== SAUSA300_1847 (Putative multidrug export ATP-binding/permease protein SAUSA300_1847) in Staphylococcus aureus ==

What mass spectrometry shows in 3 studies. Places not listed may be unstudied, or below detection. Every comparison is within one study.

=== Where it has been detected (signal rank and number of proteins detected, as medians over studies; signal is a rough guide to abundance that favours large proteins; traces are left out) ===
- cultured cells [rank 1300 of 1900 (3 studies, 820 to 1400)]

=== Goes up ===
- Staphylococcus aureus USA300 Lac (JE2) cells | 6 µM L15 (5 h) vs DMSO | 1.6× (n=4)

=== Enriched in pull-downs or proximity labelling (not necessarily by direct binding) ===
- Staphylococcus aureus USA300 Lac (JE2) cells, UV-irradiated, biotin-clicked and streptavidin-enriched | 6 µM L15 probe vs DMSO | 2.6× (n=4)